**Mus musculus Fahd2a (Oxaloacetate tautomerase Fahd2a, mitochondrial) [Q3TC72]**

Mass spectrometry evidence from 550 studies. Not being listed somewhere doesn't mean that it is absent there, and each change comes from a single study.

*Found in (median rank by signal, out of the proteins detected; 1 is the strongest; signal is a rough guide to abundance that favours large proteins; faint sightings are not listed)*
late 1-cell embryo	rank 160 of 5200 (2 studies, 150 to 170)
late 2-cell embryo	rank 160 of 5200 (2 studies, 160 to 170)
sperm	rank 170 of 4200 (3 studies, 110 to 200)
MII oocytes	rank 210 of 3800 (4 studies, 180 to 240)
germinal vesicle oocytes	rank 230 of 3800 (2 studies, 180 to 280)
oocytes and preimplantation embryos	rank 220 of 2600 (1 study)
morula	rank 230 of 2400 (4 studies, 160 to 470)
8-cell embryo	rank 230 of 1900 (4 studies, 160 to 300)
2-cell embryo	rank 250 of 1800 (2 studies, 240 to 250)
4-cell embryo	rank 240 of 1700 (4 studies, 170 to 330)
1-cell embryo	rank 270 of 2000 (2 studies)
kidney tubules	rank 500 of 6100 (2 studies, 420 to 580)
metaphase II oocytes	rank 270 of 1600 (1 study)
blastocyst	rank 440 of 4200 (5 studies, 220 to 540)
oocytes	rank 350 of 2000 (7 studies, 160 to 1200)
kidney	rank 570 of 4800 (28 studies, middle half 450 to 710)
astrocytes	rank 700 of 6800 (2 studies, 620 to 780)
round spermatids	rank 680 of 6100 (2 studies, 470 to 880)
full-grown oocytes	rank 510 of 3200 (2 studies, 370 to 640)
brown adipose tissue	rank 560 of 3800 (12 studies, middle half 440 to 700)
left ventricle	rank 680 of 4700 (6 studies, 470 to 1400)
kidney cortex	rank 420 of 1700 (2 studies, 260 to 570)
adipose tissue	rank 830 of 6500 (1 study)
right ventricle	rank 720 of 4800 (4 studies, 600 to 1300)
cardiomyocytes	rank 460 of 1800 (3 studies, 440 to 880)
heart	rank 650 of 3400 (36 studies, middle half 520 to 870)
skeletal muscle fibers	rank 500 of 1800 (1 study)
dentate gyrus	rank 720 of 3800 (2 studies, 700 to 740)
heart left ventricle	rank 650 of 2900 (7 studies, 620 to 1900)
Purkinje cells	rank 630 of 2600 (1 study)
heart infarct border zone	rank 690 of 2900 (1 study)
frontal cortex	rank 850 of 4200 (1 study)
cortex	rank 850 of 4200 (3 studies, 330 to 1100)
midbrain	rank 960 of 5100 (1 study)
pancreatic islets	rank 1000 of 5700 (6 studies, 980 to 1400)
left atrium	rank 1000 of 5300 (2 studies, 950 to 1000)
thalamus	rank 1300 of 8800 (1 study)
right atrium	rank 1100 of 5500 (2 studies, 1000 to 1100)
pancreatic beta cells	rank 750 of 2700 (2 studies, 430 to 1100)
muscle	rank 870 of 3500 (2 studies, 540 to 1200)
neural retina	rank 1200 of 6200 (2 studies, 1100 to 1300)
rectus femoris muscle	rank 780 of 2700 (1 study)
striatum	rank 1000 of 4700 (9 studies, middle half 910 to 1200)
hypothalamus	rank 960 of 3900 (9 studies, middle half 870 to 1100)
intestinal crypts	rank 1000 of 4100 (1 study)
soleus muscle	rank 1100 of 4500 (6 studies, 640 to 1400)
olfactory bulb	rank 940 of 3200 (2 studies, 910 to 980)
subcutaneous adipose tissue	rank 1300 of 6200 (2 studies, 1100 to 1500)
colon	rank 1600 of 8800 (3 studies, 920 to 5200)
testis	rank 1300 of 5500 (8 studies, middle half 990 to 1900)
liver	rank 1200 of 4800 (87 studies, middle half 1000 to 1500)
quadriceps muscle	rank 1000 of 3100 (3 studies, 950 to 1400)
medial prefrontal cortex	rank 880 of 2400 (1 study)
primary hepatocytes	rank 1300 of 4900 (2 studies, 1200 to 1400)
brain	rank 1300 of 5000 (41 studies, middle half 970 to 1800)
hippocampus	rank 1200 of 4100 (44 studies, middle half 930 to 1600)
forebrain	rank 1300 of 4700 (2 studies, 890 to 1700)
type II pneumocytes	rank 760 of 1600 (1 study)
prefrontal cortex	rank 1500 of 5600 (4 studies, 1100 to 2900)
glomerulus	rank 1300 of 4200 (5 studies, 960 to 1700)
gastrocnemius muscle	rank 1100 of 3100 (6 studies, 970 to 1300)
ventral tegmental area	rank 1100 of 3200 (1 study)
retina	rank 1300 of 4400 (13 studies, middle half 1000 to 1400)
visceral adipose tissue	rank 1600 of 6300 (2 studies, 1200 to 1900)
brain endothelial cells	rank 1300 of 4300 (5 studies, 1000 to 2200)
circle of Willis	rank 1300 of 4000 (1 study)
corpus callosum	rank 1400 of 5100 (2 studies, 1400 to 1500)
skeletal muscle	rank 1200 of 3600 (13 studies, middle half 910 to 1700)
cerebellum	rank 1200 of 3500 (10 studies, middle half 930 to 1400)
cerebral cortex	rank 1500 of 4800 (14 studies, middle half 1100 to 1800)
submandibular gland	rank 1300 of 3900 (1 study)
spinal cord	rank 1200 of 3300 (5 studies, 790 to 1700)
subcutaneous white adipose tissue	rank 1700 of 6100 (3 studies, 1100 to 1900)
nucleus accumbens	rank 940 of 1900 (3 studies, 680 to 1300)
hippocampal graft (Homo sapiens with Mus musculus)	rank 1900 of 7600 (1 study)
BV-2 cells	rank 2000 of 8100 (1 study)
splenic red pulp macrophages	rank 1800 of 6400 (1 study)
gonadal adipose tissue	rank 1900 of 6400 (1 study)
lacrimal gland	rank 900 of 1500 (1 study)
aorta	rank 1600 of 4400 (3 studies, 1300 to 2200)
motor cortex	rank 1100 of 2100 (1 study)
thoracic aorta	rank 2100 of 7900 (1 study)
pancreas	rank 2100 of 7400 (2 studies, 2000 to 2100)
hepatocytes	rank 1500 of 3900 (5 studies, 480 to 2100)
mini-oocytes	rank 1900 of 6000 (1 study)
ovary	rank 2100 of 6900 (2 studies, 1700 to 2500)
epididymal white adipose tissue	rank 1900 of 5500 (4 studies, 1400 to 3300)
medial forebrain bundle	rank 1000 of 1500 (1 study)
tibialis anterior muscle	rank 1200 of 2000 (3 studies, 800 to 1200)
ventral mesencephalon	rank 1000 of 1500 (1 study)
C2C12 myotubes	rank 1900 of 5300 (2 studies, 1900 to 2000)
peritoneal macrophages	rank 2200 of 6800 (1 study)
suprachiasmatic nucleus	rank 1000 of 1500 (1 study)
cultured hippocampal neurons	rank 1800 of 4400 (1 study)
gonadal white adipocytes	rank 2400 of 7600 (1 study)
alveolar type 2 cells	rank 1700 of 3700 (1 study)
cortical cultures	rank 1800 of 4200 (1 study)
hippocampal neurons	rank 2400 of 7300 (2 studies, 2200 to 2600)
cortical cultures (Mus musculus with Human alphaherpesvirus 1)	rank 1900 of 4100 (1 study)
Y1 cells	rank 1700 of 3400 (1 study)
brainstem	rank 1700 of 3300 (1 study)
kidney glomerulus	rank 2800 of 8800 (1 study)
mixed forebrain culture	rank 1700 of 3300 (1 study)
glomeruli	rank 3000 of 9700 (1 study)
aortic root	rank 1500 of 2400 (1 study)
sublingual gland	rank 1900 of 3900 (1 study)
lens	rank 1700 of 3200 (1 study)
colon epithelium (Mus musculus with Citrobacter rodentium)	rank 2500 of 6300 (1 study)
MIN6 cells	rank 2900 of 8300 (1 study)
reprogrammed hepatocytes	rank 1900 of 3800 (1 study)
hematopoietic progenitor cells	rank 2600 of 6600 (1 study)
diaphragm	rank 2500 of 6100 (1 study)
Hoxb8-derived macrophages	rank 2300 of 5100 (2 studies, 1800 to 2800)
neuroblastoma tumor	rank 3000 of 8200 (2 studies, 1900 to 4100)
podocytes	rank 2400 of 5500 (2 studies, 1100 to 3800)
microglia	rank 2600 of 6100 (8 studies, middle half 2300 to 3100)
stomach	rank 3000 of 7700 (3 studies, 1800 to 3200)
liver-recruited macrophages	rank 2300 of 4600 (1 study)
hippocampal CA pyramidal cell layer	rank 2100 of 3800 (1 study)
primary neurons	rank 3300 of 9200 (1 study)
cultured microglia	rank 3000 of 7000 (1 study)
lung	rank 2800 of 6000 (16 studies, middle half 2300 to 3300)
large intestine	rank 3100 of 7300 (1 study)
Hoxb8-derived neutrophils	rank 2300 of 3900 (1 study)
IMG microglial cells	rank 3200 of 7700 (2 studies, 2800 to 3600)
mesangial cells	rank 2200 of 3500 (1 study)
spinal cord neural stem cells	rank 2700 of 5400 (1 study)
intestine	rank 2900 of 6000 (4 studies, 950 to 4500)
cecum	rank 2400 of 4200 (1 study)
lung fibroblasts	rank 3100 of 7100 (1 study)
C2C12 cells	rank 3200 of 7200 (1 study)
cortico-hippocampal neurons	rank 2300 of 3800 (1 study)
pancreatic epithelial cells	rank 2700 of 5400 (1 study)
mammary xenograft tumor (Homo sapiens with Mus musculus)	rank 3500 of 8100 (1 study)
Hoxb8 progenitor cells	rank 2700 of 4800 (1 study)
colon epithelial cells	rank 3200 of 6800 (3 studies, 1900 to 4000)
jejunum	rank 3500 of 7600 (2 studies, 2800 to 4100)
intestinal epithelial cells	rank 3400 of 7300 (1 study)
cortical neurons (Mus musculus with West Nile virus)	rank 2800 of 4800 (1 study)
mIMCD-3 cells	rank 2900 of 5100 (2 studies, 2800 to 3000)
small intestine	rank 3200 of 6000 (2 studies, 3100 to 3300)
spleen	rank 3700 of 8300 (3 studies, 3700 to 4700)
glomerular endothelial cells	rank 2600 of 4000 (1 study)
marginal zone B cells	rank 2900 of 4900 (1 study)
neural stem cells	rank 3400 of 6500 (2 studies, 2100 to 4700)
splenic marginal zone B cells	rank 2900 of 4900 (1 study)
lineage-negative bone marrow cells	rank 2700 of 4000 (1 study)
cortical neurons	rank 3400 of 6000 (5 studies, 2100 to 4100)
immortalized bone marrow-derived macrophages	rank 3500 of 6300 (1 study)
cardiac outflow tract	rank 3500 of 6200 (1 study)
calvarial osteoblasts	rank 3100 of 4800 (1 study)
forebrain excitatory neurons	rank 3100 of 4700 (1 study)
CD4+ T cells	rank 3700 of 6700 (4 studies, 3000 to 4300)
small intestine epithelium	rank 3200 of 4900 (1 study)
LM3 cells	rank 3500 of 5800 (1 study)
spermatocytes	rank 3900 of 7000 (1 study)
B cells	rank 3700 of 6000 (1 study)
bone marrow-derived macrophages	rank 4000 of 7000 (4 studies, 3500 to 5400)
spleen B cells	rank 3800 of 5900 (2 studies, 3400 to 4100)
Th2 cells	rank 4200 of 7100 (1 study)
CD8 T cells	rank 4100 of 6600 (3 studies, 4000 to 4300)
mast cells	rank 4100 of 6600 (1 study)
RAW264.7 cells	rank 3800 of 5500 (2 studies, 3300 to 4300)
neural progenitor cells	rank 4000 of 6300 (1 study)
T cells	rank 4200 of 6800 (2 studies, 3500 to 4900)
blood progenitor cells	rank 4800 of 8300 (1 study)
cytotoxic T cells	rank 4300 of 6800 (2 studies, 4100 to 4600)
spinal cord stem cell cultures	rank 4800 of 7700 (1 study)
thymus	rank 4900 of 7900 (2 studies, 4400 to 5300)
cortical astrocytes	rank 4500 of 6500 (1 study)
spinal cord macrophages	rank 5300 of 8400 (1 study)
pluripotent stem cells	rank 4800 of 7000 (1 study)
anterior presomitic mesoderm	rank 5100 of 7800 (1 study)
embryo head	rank 5100 of 7400 (1 study)
somites	rank 5300 of 7800 (1 study)
hepatoma cells	rank 5700 of 8600 (1 study)

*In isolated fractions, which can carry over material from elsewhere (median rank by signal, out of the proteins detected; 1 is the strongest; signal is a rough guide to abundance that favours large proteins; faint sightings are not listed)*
kidney, mitochondria	rank 170 of 1100 (2 studies, 150 to 190)
kidney tubular epithelial cells, mitochondria	rank 200 of 1400 (1 study)
brain, mitochondria	rank 310 of 2400 (3 studies, 240 to 340)
striatum, synaptic mitochondria	rank 210 of 1000 (1 study)
skeletal muscle, mitochondria	rank 210 of 1000 (1 study)
brown adipose tissue, mitochondria	rank 230 of 1100 (7 studies, 140 to 460)
heart, mitochondria	rank 280 of 1300 (7 studies, 200 to 380)
kidney, nuclear extract	rank 740 of 7200 (1 study)
liver, mitochondria	rank 390 of 1800 (4 studies, 360 to 520)
striatum, synaptic membranes	rank 560 of 3000 (1 study)
brain, membranes	rank 640 of 3400 (3 studies, 280 to 1200)
cerebral cortex, synaptosomes	rank 910 of 6400 (2 studies, 810 to 1000)
kidney, extracted fraction	rank 570 of 2300 (1 study)
liver, cytoplasm	rank 1000 of 6600 (1 study)
synaptosomes	rank 720 of 3000 (1 study)
retina, membranes	rank 860 of 4200 (1 study)
hippocampus, synaptosomes	rank 920 of 4800 (5 studies, 800 to 1100)
brain, synaptoneurosomes	rank 930 of 4300 (1 study)
heart, decellularized extracellular matrix	rank 730 of 2600 (1 study)
hippocampus, P2 membrane fraction	rank 770 of 2900 (1 study)
heart, membranes	rank 1000 of 4900 (1 study)
prefrontal cortex, synaptic membranes	rank 830 of 3100 (1 study)
heart left ventricle, soluble fraction	rank 1200 of 5500 (1 study)
cerebral cortex, synaptoneurosomes	rank 1100 of 5500 (2 studies, 470 to 1800)
frontal cortex, synaptosomes	rank 830 of 2800 (1 study)
striatum, synaptosomes	rank 1400 of 7800 (1 study)
liver, nuclear extract	rank 1300 of 6500 (1 study)
inferior colliculus, synaptosome-enriched P2 fraction	rank 1400 of 4700 (1 study)
bone marrow, membranes	rank 2000 of 8500 (1 study)
brain microvessels, microvascular fragments	rank 2400 of 9100 (1 study)

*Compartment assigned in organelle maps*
mitochondrion	cortical neurons, liver

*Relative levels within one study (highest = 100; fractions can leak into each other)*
kidney mitochondria 100, brown adipose tissue mitochondria 68, liver mitochondria 36, heart mitochondria 30
left ventricle 100, right ventricle 88, left atrium 47, right atrium 45
podocytes 100, mesangial cells 23, glomerular endothelial cells 18
kidney 100, liver 56, brain 49
kidney 100, lung 4, spleen 1, thymus 1
BV-2 cells 100, microglia 69, cultured microglia 41
kidney 100, brain 37, liver 36
heart 100, kidney 78, brain 50, skeletal muscle 49, down to spleen 6
fractions of 4T1 cells: 2800 g pellet 100, blebbisomes 68, motile vesicles 27, large extracellular vesicles 27, down to small extracellular vesicles 13

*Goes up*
primary B cells from mouse lymph nodes | MYCi361 vs untreated, both activated | 2× (n=3)
mouse Ba/F3 cells expressing FLT3-ITD with the insertion in the juxtamembrane domain | quizartinib (24 h) vs untreated | 1.5× (n=4)
brain of C57BL/6J mice | 4 weeks vs 1 week of age | 3.3× (n=9)
cultured mouse cells with wild-type ZNG1 | Beng50 vs untreated, wild-type cells | quantified only in WT Beng50 (n=4)
mouse embryonic fibroblasts and early iPSC colonies during reprogramming with Yamanaka factors | CYLD-deficient vs wild-type, day 4 of reprogramming | 1.9× (n=3)
gastrocnemius muscle of adult male mice | COX10 knockout vs wild type | 1.5× (n=3)
kidney of C57BL/6J mice | 4 weeks vs 1 week of age | 3.3× (n=10)
liver of male C57BL/6 mice | NPLC0393 vs no NPLC0393, both with CCl4 | 1.3× (n=3)
liver tissue of adult male C57BL/6N mice on a high-fat diet | IMT vs vehicle, both on a high-fat diet | 1.6× (n=3)
oocytes isolated from mouse ovaries | postnatal day 10 vs day 5 | 1.5× (n=6)
oocytes isolated from mouse ovaries | postnatal day 21 vs day 15 | 1.7× (n=6)
primary hepatocytes isolated from liver of adult male C57BL/6NTac mice and 2D-cultured vs liver of adult male C57BL/6NTac mice | 24 h 2D culture of primary hepatocytes vs whole liver | 3.2× (n=8)
YFP-high sorted Purkinje neurons of mice | Mfn2 knockout vs control, at 8 weeks | 1.8× (n=3)
sorted male germ cells from mouse testis | zygotene vs leptotene spermatocytes | 1.7× (n=3)
sorted male germ cells from mouse testis | early diplotene vs late pachytene spermatocytes | 1.7× (n=3)
striatum of mice | R6/2 vs non-carrier, both with astrocyte-targeted ZFP | 2.5× (n=3)
subcutaneous white adipose tissue of male C57BL/6J mice | cold (5 °C) vs thermoneutral (30 °C), 3 weeks | 2.2× (n=5)
white adipose tissue of mice | 5% protein vs 20% protein diet, both high-carbohydrate, wild type | 1.8× (n=4)

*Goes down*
primary B cells from mouse lymph nodes, activated in culture | LPS + IL-4 stimulation vs naive | 2.6× (n=3)
primary B cells from mouse lymph nodes | activated vs naive | 5.4× (n=3)
CD19+ B cells sorted from lymph nodes of adult C57BL/6 mice | LPS and IL-4 (24 h) vs naive | 1.9× (n=3)
B cells purified from lymph nodes of adult C57BL/6 mice | anti-CD40 + IL-4 (40 h) vs naive | 1.7× (n=3)
B cells purified from lymph nodes of adult C57BL/6 mice | anti-IgM (40 h) vs naive | 3.1× (n=3)
B cells purified from lymph nodes of adult C57BL/6 mice | anti-IgM + anti-CD40 (40 h) vs naive | 3.5× (n=3)
B cells purified from lymph nodes of adult C57BL/6 mice | anti-IgM + anti-CD40 + IL-4 (40 h) vs naive | 3× (n=3)
B cells purified from lymph nodes of adult C57BL/6 mice | anti-IgM + IL-4 (40 h) vs naive | 2.3× (n=3)
blastocysts from C57BL/6J female x PWK/PhJ male mice, cultured in vitro from 8-cell embryos vs full-grown oocytes of C57BL/6J female mice | blastocyst vs full-grown oocyte | 1.9× (n=2)
single pre-implantation mouse embryos | mTOR inhibitor (5 days) vs normal E4.5 | 1.9× (n=4)
cytoplasmic fraction of bone marrow cells from INR leukemic mice co-cultured with bone marrow endothelial cells | Compound 27 Elovl1 inhibitor (5 days) vs vehicle | 2.2× (n=3)
crude mitochondrial fraction from brown adipose tissue of adult mice | cold (6 °C) for 7 days vs thermoneutrality (30 °C) | 2× (n=3)
interscapular brown adipose tissue of mice | high-fat diet vs normal chow diet | 1.4× (n=4)
CD8+ T cells from wild-type mice | CD3/CD28 stimulation for 48 h vs not stimulated, Foxk1 knockout | 2.6× (n=4)
EpCAM+ colonic epithelial cells sorted from distal colon of C57BL/6 mice | wild-type C. rodentium-attached cells (6 dpi) vs uninfected | 2.1× (n=3)
EpCAM+ colonic epithelial cells sorted from distal colon of C57BL/6 mice | CRM12 C. rodentium-attached cells (6 dpi) vs uninfected | 1.7× (n=3)
in vitro activated cytotoxic T lymphocytes from mouse, maintained in IL-2 | Usp30 knockout vs wild type, IL-2 maintained | 2.6× (n=4)
in vitro activated cytotoxic T lymphocytes from mouse, maintained in IL-2 | Usp30 knockout vs wild type, both restimulated with anti-CD3 for 4.5 h | 2.7× (n=4)
in vitro activated cytotoxic T lymphocytes from mouse, maintained in IL-2 | Usp30 knockout vs wild type, both restimulated with anti-CD3 for 4.5 h plus cycloheximide | 3× (n=4)
mouse embryonic stem cells (E14TG2a) differentiated towards epiblast-like cells | 48 h of epiblast-like cell induction vs untreated | 2.5× (n=4)
epididymal visceral white adipose tissue of mice | 4 weeks high-fat diet then 4 weeks chow vs 8 weeks regular chow | 2.3× (n=5)
forepaws of mice | RDEB vs wild type, 3-4 weeks old | quantified only in WT 4 wk (n=3)
medium conditioned for 24 h by gonadal white adipose tissue adipocytes from high-fat-diet-fed mice | medium from Atg7 knockout adipocytes vs medium from wild type adipocytes, both on high-fat diet | 1.7× (n=4)
hearts of 26-day-old Bud23 fl/fl mice | Bud23 knockout (Mck-Cre) vs Cre-negative littermate control | 1.5× (n=3)
intestinal epithelial cells isolated from the colon of mice | wild-type Citrobacter rodentium infection vs uninfected | 1.8× (n=2)
kidney of adult mice | unilateral ureteral obstruction vs sham operation | 9.6× (n=5)
liver of C57BL/6N-background mice | Apc/Smad4 intestinal cancer cachexia vs wild-type littermates, males | 1.5× (n=2)
liver of male C57BL/6 mice | CCl4 vs olive oil control | 1.5× (n=3)
livers of adult female mice after 24 h fasting | hepatocyte Tsc1 knockout with RagA GTP vs wild type | 1.6× (n=4)
liver of mice | advanced NASH (fibrotic) vs normal | 1.8× (n=8)
lung tissue of mice | bleomycin-induced fibrosis at day 28 vs healthy day 0 | 1.8× (n=4)
lung of adult C57BL/6J mice | bleomycin (21 days) vs PBS, in wild type | 1.3× (n=3)
cultured primary mouse mast cells | IL-4 and IL-33 vs untreated | 1.9× (n=4)
oocyte-like cells (mini-oocytes) induced in culture from mouse embryonic stem cells vs fully grown oocytes collected from ovaries of mice | 4F mini-oocytes (day 21) vs in vivo fully grown oocytes | 5.3× (n=3)
oocyte-like cells (mini-oocytes) induced in culture from mouse embryonic stem cells vs fully grown oocytes collected from ovaries of mice | 8F mini-oocytes (day 21) vs in vivo fully grown oocytes | 4.3× (n=3)
right ventricle of mice | Pkp2 conditional knockout vs control | 1.3× (n=5)
sperm from the cauda epididymis of 8-week-old male mice | Tmem232 knockout vs wild type | 1.9× (n=3)
testis of 11-month-old male mice | human aromatase overexpression (AROM+) vs wild type | 1.6× (n=3)
testes of adult mice | Mov10l1 conditional knockout vs littermate control | 2× (n=5)
testis of six-week-old male C57 mice | NHWD870 (4 mg/kg, 3 weeks) vs untreated | 1.5× (n=3)
visceral white adipose tissue of adult male C57BL/6 mice | high-fat diet vs control diet | 2.5× (n=6)
visceral white adipose tissue of adult male C57BL/6 mice | high-fat diet in low responders vs control diet | 1.6× (n=6)

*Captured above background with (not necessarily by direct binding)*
benzonase-treated chromatin immunoprecipitates from formaldehyde-crosslinked liver of C57BL/6N mice | BMAL1 pull-down vs IgG control, with benzonase | 2.4× (n=4)

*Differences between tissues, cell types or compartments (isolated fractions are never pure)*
Mus musculus synaptic membranes | cerebellum vs hippocampus, males | 1.6× higher (n=4)
Mus musculus mitochondria | heart vs brown adipose tissue | 2.1× lower (n=5)
Mus musculus mitochondria | heart vs skeletal muscle mitochondria, fed | 1.7× lower (n=5)
Mus musculus mitochondria | kidney vs liver | 2.5× higher (n=5)
Mus musculus | kidney vs brain | 2× higher (n=2)
Mus musculus | kidney vs brain | 2.7× higher (n=2)
Mus musculus nuclear extract | kidney vs liver, ZT4 | 2.2× higher (n=3)
Mus musculus nuclear extract | kidney vs liver, ZT7 | 4.5× higher (n=3)
Mus musculus nuclear extract | kidney vs liver, ZT10 | 2.1× higher (n=3)
Mus musculus | abscess vs cortex, 4 days post infection | 7.1× lower (n=3)
Mus musculus | abscess vs cortex, 10 days post infection | quantified only in Cortex 10 dpi (n=2)
heart tissue of mice | left atrium vs left ventricle | 2.1× lower (n=3)
Mus musculus | Lgr5-high cells vs Lgr5-low cells | 1.6× lower (n=12)
Mus musculus | lung vs kidney | 24× lower (n=3)
Mus musculus nuclear extract | lung vs liver, ZT10 | 4.9× lower (n=3)
Mus musculus | pDC vs cDC2 | 1.6× higher (n=4)
Mus musculus | podocytes vs endothelial cells | 4.9× higher (n=5)
Mus musculus | outer nuclear layer vs photoreceptor segments, in control mice | 4.6× lower (n=6)
heart tissue of mice | right atrium vs right ventricle | 2× lower (n=3)